Title: Translocon Sec61/SecY plug domain-containing protein (CHLRE_03g171350v5), Chlamydomonas reinhardtii

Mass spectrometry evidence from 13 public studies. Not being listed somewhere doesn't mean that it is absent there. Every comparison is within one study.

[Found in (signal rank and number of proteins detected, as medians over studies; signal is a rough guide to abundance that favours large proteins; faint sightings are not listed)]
  cultured cells: #930 of 2600 (11 studies, middle half 690 to 1100)

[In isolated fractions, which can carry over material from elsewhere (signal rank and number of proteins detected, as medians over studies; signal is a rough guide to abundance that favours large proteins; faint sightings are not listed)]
  cultured cells, lipid droplets: #110 of 390 (1 study)
  cultured cells, membranes: #320 of 1800 (1 study)